XP_020923210.1 (14-3-3 protein epsilon isoform X1) in Sus scrofa

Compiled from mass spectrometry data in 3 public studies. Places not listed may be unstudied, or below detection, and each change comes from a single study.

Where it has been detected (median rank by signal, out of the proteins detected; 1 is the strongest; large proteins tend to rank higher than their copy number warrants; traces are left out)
- muscle satellite cells | no. 47 of 2700 (1 study)
- skeletal muscle (thigh) | no. 96 of 1700 (1 study)
- heart | no. 84 of 1300 (2 studies, 51 to 120)
- skeletal muscle (upper arm) | no. 99 of 1600 (1 study)
- triceps brachii muscle | no. 100 of 950 (1 study)
- biceps femoris muscle | no. 110 of 910 (1 study)